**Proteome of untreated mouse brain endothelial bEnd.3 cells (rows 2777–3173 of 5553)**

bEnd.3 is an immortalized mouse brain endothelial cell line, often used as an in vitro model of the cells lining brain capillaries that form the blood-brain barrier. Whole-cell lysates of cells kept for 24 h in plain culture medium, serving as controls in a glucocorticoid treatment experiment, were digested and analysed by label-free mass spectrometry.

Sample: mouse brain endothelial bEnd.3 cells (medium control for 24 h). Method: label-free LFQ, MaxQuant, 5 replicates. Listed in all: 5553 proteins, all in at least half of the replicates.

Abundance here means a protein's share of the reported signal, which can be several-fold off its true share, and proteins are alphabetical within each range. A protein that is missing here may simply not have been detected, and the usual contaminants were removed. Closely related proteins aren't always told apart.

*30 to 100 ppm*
- Adprs – ADP-ribosylhydrolase ARH3
- Akap1 – A-kinase anchor protein 1, mitochondrial
- Anapc4 – Anaphase-promoting complex subunit 4
- Armt1 – Damage-control phosphatase ARMT1
- Bag1 – BAG family molecular chaperone regulator 1
- Becn1 – Beclin-1
- Ccdc43 – Coiled-coil domain-containing protein 43
- Cfap36 – Cilia- and flagella-associated protein 36
- Cisd2 – CDGSH iron-sulfur domain-containing protein 2
- Clns1a – Methylosome subunit pICln
- Cops7b – COP9 signalosome complex subunit 7b
- Cox17 – Cytochrome c oxidase copper chaperone
- Csnk1d – Casein kinase I isoform delta
- Dbr1 – Lariat debranching enzyme
- Ddx41 – Probable ATP-dependent RNA helicase DDX41
- Dnajc1 – DnaJ homolog subfamily C member 1
- Dr1 – Protein Dr1
- Eef1e1 – Eukaryotic translation elongation factor 1 epsilon-1
- Efr3a – Protein EFR3 homolog A
- Elp3 – Elongator complex protein 3
- Fkbp7 – Peptidyl-prolyl cis-trans isomerase FKBP7
- Frg1 – Protein FRG1
- Gltp – Glycolipid transfer protein
- Gnpda2 – Glucosamine-6-phosphate deaminase 2
- Grk2 – Beta-adrenergic receptor kinase 1
- Gstm5 – Glutathione S-transferase Mu 5
- Gtf2e1 – General transcription factor IIE subunit 1
- Guk1 – Guanylate kinase
- Hccs – Holocytochrome c-type synthase
- Hdac1 – Histone deacetylase 1
- Herc4 – Probable E3 ubiquitin-protein ligase HERC4
- Ifi47 – GTP-binding protein
- Kcmf1 – E3 ubiquitin-protein ligase KCMF1
- Kdm1a – Lysine-specific histone demethylase 1A
- Kif3b – Kinesin-like protein KIF3B
- Lsm14a – Protein LSM14 homolog A
- Mccc2 – Methylcrotonoyl-CoA carboxylase beta chain, mitochondrial
- Mfap1b/Mfap1a – Microfibrillar-associated protein 1B
- Micu2 – Calcium uptake protein 2, mitochondrial
- Mrpl1 – Large ribosomal subunit protein uL1m
- Mrpl11 – Large ribosomal subunit protein uL11m
- Mrpl4 – Large ribosomal subunit protein uL4m
- Mrps23 – Small ribosomal subunit protein mS23
- Mrps26 – Small ribosomal subunit protein mS26
- Mrps9 – Small ribosomal subunit protein uS9m
- Naprt – Nicotinate phosphoribosyltransferase
- Nfu1 – NFU1 iron-sulfur cluster scaffold homolog, mitochondrial
- Nit1 – Deaminated glutathione amidase
- Nle1 – Notchless protein homolog 1
- Noc3l – Nucleolar complex protein 3 homolog
- Nop10 – H/ACA ribonucleoprotein complex subunit 3
- Os9 – Protein OS-9
- Osbpl1a – Oxysterol-binding protein-related protein 1
- Pafah1b3 – Platelet-activating factor acetylhydrolase IB subunit alpha1
- Pak1ip1 – p21-activated protein kinase-interacting protein 1
- Pcyox1l – Prenylcysteine oxidase 1-like
- Pla2g4a – Cytosolic phospholipase A2
- Plxna2 – Plexin-A2
- Ppa2 – Inorganic pyrophosphatase 2, mitochondrial
- Ppih – Peptidyl-prolyl cis-trans isomerase H
- Ppm1a – Protein phosphatase 1A
- Ppp1r13b – Apoptosis-stimulating of p53 protein 1
- Ppp4r2 – Serine/threonine-protein phosphatase 4 regulatory subunit 2
- Ppwd1 – Peptidylprolyl isomerase domain and WD repeat-containing protein 1
- Prkch – Protein kinase C eta type
- Prpf38a – Pre-mRNA-splicing factor 38A
- Prpsap2 – Phosphoribosyl pyrophosphate synthase-associated protein 2
- Prrc2b – Proline-rich coiled-coil 2B
- Ptgr3 – Prostaglandin reductase-3
- Rad23a – UV excision repair protein RAD23 homolog A
- Rbm22 – Pre-mRNA-splicing factor RBM22
- Reep4 – Receptor expression-enhancing protein 4
- Relch – RAB11-binding protein RELCH
- Rfk – Riboflavin kinase
- Riox2 – Ribosomal oxygenase 2
- Rmdn3 – Regulator of microtubule dynamics protein 3
- Rrp9 – U3 small nucleolar RNA-interacting protein 2
- Rwdd1 – RWD domain-containing protein 1
- Safb2 – Scaffold attachment factor B2
- Sdf2l1 – Stromal cell-derived factor 2-like protein 1
- Sdhc – Succinate dehydrogenase cytochrome b560 subunit, mitochondrial
- Sirt2 – NAD-dependent protein deacetylase sirtuin-2
- Slc27a4 – Long-chain fatty acid transport protein 4
- Smad2 – Mothers against decapentaplegic homolog 2
- Smtn – Smoothelin
- Sord – Sorbitol dehydrogenase
- Spats2 – Spermatogenesis-associated serine-rich protein 2
- Stat5b – Signal transducer and activator of transcription 5B
- Stat6 – Signal transducer and transcription activator 6
- Stt3b – Dolichyl-diphosphooligosaccharide--protein glycosyltransferase subunit STT3B
- Stx5 – Syntaxin-5
- Surf1 – Surfeit locus protein 1
- Syne3 – Nesprin-3
- Taf15 – TAF15 RNA polymerase II, TATA box binding protein (TBP)-associated factor
- Tbc1d22a – TBC1 domain family member 22A
- Tmed3 – Transmembrane emp24 domain-containing protein 3
- Tuba4a – Tubulin alpha-4A chain
- Uba7 – Ubiquitin-like modifier-activating enzyme 7
- Ubr2 – E3 ubiquitin-protein ligase UBR2
- Ubr5 – E3 ubiquitin-protein ligase UBR5
- Ugt1a7 – UDP-glucuronosyltransferase 1A7
- Uqcrh – Cytochrome b-c1 complex subunit 6, mitochondrial
- Utp14a – U3 small nucleolar RNA-associated protein 14 homolog A
- Utp15 – U3 small nucleolar RNA-associated protein 15 homolog
- Virma – Protein virilizer homolog
- Vps33a – Vacuolar protein sorting-associated protein 33A
- Vps51 – Vacuolar protein sorting-associated protein 51 homolog
- Vrk1 – Serine/threonine-protein kinase VRK1
- Wdr5 – WD repeat-containing protein 5

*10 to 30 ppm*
- Aaas – Aladin
- Abcc1 – Multidrug resistance-associated protein 1
- Abhd10 – Palmitoyl-protein thioesterase ABHD10, mitochondrial
- Abr – Active breakpoint cluster region-related protein
- Acad8 – Isobutyryl-CoA dehydrogenase, mitochondrial
- Acyp2 – Acylphosphatase-2
- Akt1s1 – Proline-rich AKT1 substrate 1
- Ankrd46 – Ankyrin repeat domain-containing protein 46
- Ankrd50 – Ankyrin repeat domain 50
- Aox1 – Aldehyde oxidase 1
- Ap2s1 – AP-2 complex subunit sigma
- Araf – Serine/threonine-protein kinase A-Raf
- Arhgap35 – Rho GTPase-activating protein 35
- Arhgef40 – Rho guanine nucleotide exchange factor 40
- Armc8 – Armadillo repeat-containing protein 8
- Armh3 – Armadillo-like helical domain-containing protein 3
- Asf1a – Histone chaperone ASF1A
- Ate1 – Arginyl-tRNA--protein transferase 1
- Atp6ap1 – V-type proton ATPase subunit S1
- Atp6v0a2 – V-type proton ATPase 116 kDa subunit a 2
- Bicd2 – Protein bicaudal D homolog 2
- Bod1l – Biorientation of chromosomes in cell division protein 1-like 1
- Brd2 – Bromodomain-containing protein 2
- Btaf1 – B-TFIID TATA-box binding protein associated factor 1
- Bysl – Bystin
- Cand2 – Cullin-associated NEDD8-dissociated protein 2
- Ccnt1 – Cyclin-T1
- Ccny – Cyclin-Y
- Ccz1 – Vacuolar fusion protein CCZ1 homolog
- Cd44 – CD44 antigen
- Cdc42bpa – Serine/threonine-protein kinase MRCK alpha
- Cdh13 – Cadherin-13
- Cdkn1a – Cyclin-dependent kinase inhibitor 1
- Cept1 – Choline/ethanolaminephosphotransferase 1
- Cirbp – Cold-inducible RNA-binding protein
- Ckap2 – Cytoskeleton-associated protein 2
- Clpb – Mitochondrial disaggregase
- Cmc1 – COX assembly mitochondrial protein homolog
- Cnot2 – CCR4-NOT transcription complex subunit 2
- Cnrip1 – CB1 cannabinoid receptor-interacting protein 1
- Cog6 – Conserved oligomeric Golgi complex subunit 6
- Comtd1 – Catechol O-methyltransferase domain-containing protein 1
- Cox6a1 – Cytochrome c oxidase subunit 6A1, mitochondrial
- Cpne2 – Copine-2
- Creld1 – Protein disulfide isomerase Creld1
- Crlf3 – Cytokine receptor-like factor 3
- Crnkl1 – Crooked neck-like protein 1
- Cryzl1 – Quinone oxidoreductase-like protein 1
- Ctr9 – RNA polymerase-associated protein CTR9 homolog
- Cwf19l1 – CWF19-like protein 1
- Dcaf7 – DDB1- and CUL4-associated factor 7
- Dcakd – Dephospho-CoA kinase domain-containing protein
- Ddi2 – Protein DDI1 homolog 2
- Ddx54 – ATP-dependent RNA helicase DDX54
- Def6 – Differentially expressed in FDCP 6
- Deptor – DEP domain-containing mTOR-interacting protein
- Dhrs4 – Dehydrogenase/reductase SDR family member 4
- Dhx38 – Pre-mRNA-splicing factor ATP-dependent RNA helicase PRP16
- Dis3l2 – DIS3-like exonuclease 2
- Dnaaf5 – Dynein axonemal assembly factor 5
- Dnah5 – Dynein axonemal heavy chain 5
- Dnajb6 – DnaJ homolog subfamily B member 6
- Echdc1 – Ethylmalonyl-CoA decarboxylase
- Edc3 – Enhancer of mRNA-decapping protein 3
- Eefsec – Selenocysteine-specific elongation factor
- Elp4 – Elongator complex protein 4
- Enoph1 – Enolase-phosphatase E1
- Epn1 – Epsin-1
- Exoc6b – Exocyst complex component 6B
- Exosc5 – Exosome complex component RRP46
- Exosc6 – Exosome complex component MTR3
- Fblim1 – Filamin-binding LIM protein 1
- Fkbp5 – Peptidyl-prolyl cis-trans isomerase FKBP5
- Fnbp1 – Formin-binding protein 1
- Fnbp4 – Formin-binding protein 4
- Fndc3b – Fibronectin type III domain-containing protein 3B
- Frmd8 – FERM domain-containing protein 8
- Fto – Alpha-ketoglutarate-dependent dioxygenase FTO
- Fyco1 – FYVE and coiled-coil domain-containing protein 1
- Galk2 – N-acetylgalactosamine kinase
- Gchfr – GTP cyclohydrolase 1 feedback regulatory protein
- Gdpd1 – Lysophospholipase D GDPD1
- Glb1 – Beta-galactosidase
- Glrx5 – Glutaredoxin-related protein 5, mitochondrial
- Gmds – GDP-mannose 4,6 dehydratase
- Gne – Bifunctional UDP-N-acetylglucosamine 2-epimerase/N-acetylmannosamine kinase
- Gnpda1 – Glucosamine-6-phosphate deaminase 1
- Gprc5a – Retinoic acid-induced protein 3
- Gripap1 – GRIP1-associated protein 1
- Grsf1 – G-rich sequence factor 1
- Grwd1 – Glutamate-rich WD repeat-containing protein 1
- Hectd3 – E3 ubiquitin-protein ligase HECTD3
- Helz – Probable helicase with zinc finger domain
- Hikeshi – Protein Hikeshi
- Hsdl2 – Hydroxysteroid dehydrogenase-like protein 2
- Ints7 – Integrator complex subunit 7
- Irgq – Immunity-related GTPase family Q protein
- Itch – E3 ubiquitin-protein ligase Itchy
- Itsn1 – Intersectin-1
- Kctd12 – BTB/POZ domain-containing protein KCTD12
- Kctd17 – Potassium channel tetramerisation domain containing 17
- Klc4 – Kinesin light chain 4
- Kri1 – Protein KRI1 homolog
- Krr1 – KRR1 small subunit processome component homolog
- Lactb – Serine beta-lactamase-like protein LACTB, mitochondrial
- Lage3 – EKC/KEOPS complex subunit Lage3
- Lamtor5 – Ragulator complex protein LAMTOR5
- Leo1 – RNA polymerase-associated protein LEO1
- Lig3 – DNA ligase 3
- Lrrc8c – Volume-regulated anion channel subunit LRRC8C
- Lsm7 – U6 snRNA-associated Sm-like protein LSm7
- Mad1l1 – Mitotic spindle assembly checkpoint protein MAD1
- Mad2l1 – Mitotic spindle assembly checkpoint protein MAD2A
- Mak16 – Protein MAK16 homolog
- Map2k6 – Dual specificity mitogen-activated protein kinase kinase 6
- Mbnl1 – Muscleblind-like protein 1
- Mcfd2 – Multiple coagulation factor deficiency protein 2 homolog
- Mfge8 – Lactadherin
- Mpc2 – Mitochondrial pyruvate carrier 2
- Mprip – Myosin phosphatase Rho-interacting protein
- Mroh1 – Maestro heat-like repeat-containing protein family member 1
- Mrpl16 – Large ribosomal subunit protein uL16m
- Mrpl17 – Large ribosomal subunit protein bL17m
- Mrpl28 – Large ribosomal subunit protein bL28m
- Mrpl41 – Large ribosomal subunit protein mL41
- Mrpl42 – Large ribosomal subunit protein mL42
- Mrpl53 – Large ribosomal subunit protein mL53
- Mrpl9 – Large ribosomal subunit protein bL9m
- Mrps31 – Small ribosomal subunit protein mS31
- Mtch1 – Mitochondrial carrier homolog 1
- Mtm1 – Myotubularin
- Myct1 – Myc target protein 1
- Myh14 – Myosin-14
- Myo18b – Myosin XVIIIb
- Nbea – Neurobeachin
- Ncor2 – Nuclear receptor corepressor 2
- Ndufb1 – NADH dehydrogenase [ubiquinone] 1 beta subcomplex subunit 1
- Ndufs5 – NADH dehydrogenase [ubiquinone] iron-sulfur protein 5
- Nfkb2 – Nuclear factor NF-kappa-B p100 subunit
- Nipbl – Nipped-B-like protein
- Noc2l – Nucleolar complex protein 2 homolog
- Nol11 – Nucleolar protein 11
- Nol9 – Polynucleotide 5'-hydroxyl-kinase NOL9
- Nop9 – Nucleolar protein 9
- Nsd1 – Histone-lysine N-methyltransferase, H3 lysine-36 specific
- Nsdhl – Sterol-4-alpha-carboxylate 3-dehydrogenase, decarboxylating
- Nt5c2 – Cytosolic purine 5'-nucleotidase
- Nt5c3a – Cytosolic 5'-nucleotidase 3A
- Nubp1 – Cytosolic Fe-S cluster assembly factor NUBP1
- Nudt14 – Uridine diphosphate glucose pyrophosphatase NUDT14
- Nudt9 – ADP-ribose pyrophosphatase, mitochondrial
- Numb – Protein numb homolog
- Nup37 – Nucleoporin Nup37
- Nup85 – Nuclear pore complex protein Nup85
- Nxt1/Nxt2 – NTF2-related export protein 1
- Odr4 – Protein odr-4 homolog
- Oga – Protein O-GlcNAcase
- Orai1 – Calcium release-activated calcium channel protein 1
- Osbpl3 – Oxysterol-binding protein-related protein 3
- Oxr1 – Oxidation resistance protein 1
- Pcbp3 – Poly(rC)-binding protein 3
- Pef1 – Peflin
- Pelo – Protein pelota homolog
- Pgs1 – CDP-diacylglycerol--glycerol-3-phosphate 3-phosphatidyltransferase, mitochondrial
- Phldb2 – Pleckstrin homology-like domain family B member 2
- Plcb1 – 1-phosphatidylinositol 4,5-bisphosphate phosphodiesterase beta-1
- Plod2 – Procollagen-lysine,2-oxoglutarate 5-dioxygenase 2
- Pofut2 – GDP-fucose protein O-fucosyltransferase 2
- Poglut2 – Protein O-glucosyltransferase 2
- Pold1 – DNA polymerase delta catalytic subunit
- Pom121 – Nuclear envelope pore membrane protein POM 121
- Pop1 – Processing of precursor 1, ribonuclease P/MRP family, (S. cerevisiae)
- Ppp1r10 – Serine/threonine-protein phosphatase 1 regulatory subunit 10
- Ppp1r21 – Protein phosphatase 1 regulatory subunit 21
- Ppp1r8 – Nuclear inhibitor of protein phosphatase 1
- Ppp4c – Serine/threonine-protein phosphatase 4 catalytic subunit
- Psme3ip1 – PSME3-interacting protein
- Psmg2 – Proteasome assembly chaperone 2
- Ptcd1 – Pentatricopeptide repeat-containing protein 1, mitochondrial
- Ptges2 – Prostaglandin E synthase 2
- Ptpmt1 – Phosphatidylglycerophosphatase and protein-tyrosine phosphatase 1
- Pus10 – tRNA pseudouridine synthase Pus10
- Pvr – Poliovirus receptor
- Pwp1 – Periodic tryptophan protein 1 homolog
- Pym1 – Partner of Y14 and mago
- Q6PIU9 – Uncharacterized protein FLJ45252 homolog
- Q9D937 – Uncharacterized protein C11orf98 homolog
- Rab9a – Ras-related protein Rab-9A
- Rabep1 – Rab GTPase-binding effector protein 1
- Rap1a – Ras-related protein Rap-1A
- Rbfox2 – RNA binding protein fox-1 homolog 2
- Rbm15 – RNA-binding protein 15
- Rbm42 – RNA-binding protein 42
- Rbm6 – RNA binding motif protein 6
- Rbpms – RNA-binding protein with multiple splicing
- Rif1 – Telomere-associated protein RIF1
- Rnf114 – E3 ubiquitin-protein ligase RNF114
- Rnf40 – E3 ubiquitin-protein ligase BRE1B
- RO60 – RNA-binding protein Ro60
- Rpa2 – Replication protein A 32 kDa subunit
- Rpap3 – RNA polymerase II-associated protein 3
- Rrp1 – Ribosomal RNA processing protein 1 homolog A
- Rrp7a – Ribosomal RNA-processing protein 7 homolog A
- Rsf1 – Remodeling and spacing factor 1
- Rtf1 – RNA polymerase-associated protein RTF1 homolog
- S100a16 – Protein S100-A16
- Sars2 – Serine--tRNA ligase, mitochondrial
- Scaf11 – SR-related CTD-associated factor 11
- Scfd2 – Sec1 family domain-containing protein 2
- Scin – Scinderin
- Selenof – Selenoprotein F
- Senp3 – Sentrin-specific protease 3
- Serpinb8 – Serpin B8
- Serpinb9b – R86
- Sh3pxd2b – SH3 and PX domain-containing protein 2B
- Shoc2 – Leucine-rich repeat protein SHOC-2
- Sigirr – Single Ig IL-1-related receptor
- Slc25a22 – Mitochondrial glutamate carrier 1
- Slc2a1 – Solute carrier family 2, facilitated glucose transporter member 1
- Smad1 – Mothers against decapentaplegic homolog 1
- Smpd4 – Sphingomyelin phosphodiesterase 4
- Smpdl3b – Acid sphingomyelinase-like phosphodiesterase 3b
- Snx27 – Sorting nexin-27
- Soat1 – Sterol O-acyltransferase 1
- Spcs3 – Signal peptidase complex subunit 3
- Spryd4 – SPRY domain-containing protein 4
- Sptbn2 – Spectrin beta chain
- Srek1 – Splicing regulatory glutamine/lysine-rich protein 1
- Srsf10 – Serine/arginine-rich splicing factor 10
- Stard9 – StAR-related lipid transfer protein 9
- Stat2 – Signal transducer and activator of transcription 2
- Stk10 – Serine/threonine-protein kinase 10
- Ston1 – Stonin-1
- Strip1 – Striatin-interacting protein 1
- Stx16 – Syntaxin-16
- Stx17 – Syntaxin-17
- Stx6 – Syntaxin-6
- Surf6 – Surfeit locus protein 6
- Synj1 – Synaptojanin-1
- Tbc1d2 – TBC1 domain family member 2A
- Tbce – Tubulin-specific chaperone E
- Tbcel – Tubulin-specific chaperone cofactor E-like protein
- Tex2 – Testis-expressed protein 2
- Timm8a1/Timm8a2 – Mitochondrial import inner membrane translocase subunit Tim8 A
- Tle3 – Transducin-like enhancer protein 3
- Tm9sf1 – Transmembrane 9 superfamily member 1
- Tmbim6 – Bax inhibitor 1
- Tmem14c – Transmembrane protein 14C
- Tmem165 – Putative divalent cation/proton antiporter TMEM165
- Tns3 – Tensin-3
- Tollip – Toll-interacting protein
- Tom1 – Target of Myb1 membrane trafficking protein
- Topbp1 – DNA topoisomerase 2-binding protein 1
- Tor1b – Torsin-1B
- Tram1 – Translocating chain-associated membrane protein 1
- Trappc11 – Trafficking protein particle complex subunit 11
- Trappc12 – Trafficking protein particle complex subunit 12
- Trim47 – E3 ubiquitin-protein ligase TRIM47
- Trip6 – Thyroid receptor-interacting protein 6
- Trmt1 – tRNA (guanine(26)-N(2))-dimethyltransferase
- Trmt5 – tRNA (guanine(37)-N(1))-methyltransferase
- Trmt6 – tRNA (adenine(58)-N(1))-methyltransferase non-catalytic subunit TRM6
- Tsen34 – tRNA-splicing endonuclease subunit Sen34
- Tubgcp3 – Gamma-tubulin complex component 3
- Tut7 – Terminal uridylyltransferase 7
- Txlna – Alpha-taxilin
- Txnl4a – Thioredoxin-like protein 4A
- Ube2o – (E3-independent) E2 ubiquitin-conjugating enzyme UBE2O
- Ube2r2 – Ubiquitin-conjugating enzyme E2 R2
- Ublcp1 – Ubiquitin-like domain-containing CTD phosphatase 1
- Ubqln4 – Ubiquilin-4
- Ubr7 – Putative E3 ubiquitin-protein ligase UBR7
- Ufsp2 – Ufm1-specific protease 2
- Ugdh – UDP-glucose 6-dehydrogenase
- Uhrf1 – E3 ubiquitin-protein ligase UHRF1
- Upf2 – Regulator of nonsense transcripts 2
- Usp19 – Ubiquitin carboxyl-terminal hydrolase 19
- Utp4 – U3 small nucleolar RNA-associated protein 4 homolog
- Vav3 – Guanine nucleotide exchange factor VAV3
- Vps11 – Vacuolar protein sorting-associated protein 11 homolog
- Vps41 – Vacuolar protein sorting-associated protein 41 homolog
- Vps50 – Syndetin
- Wapl – Wings apart-like protein homolog
- Wiz – Protein Wiz
- Xab2 – Pre-mRNA-splicing factor SYF1
- Xpo4 – Exportin-4
- Xrcc5 – X-ray repair cross-complementing protein 5
- Yars2 – Tyrosine--tRNA ligase, mitochondrial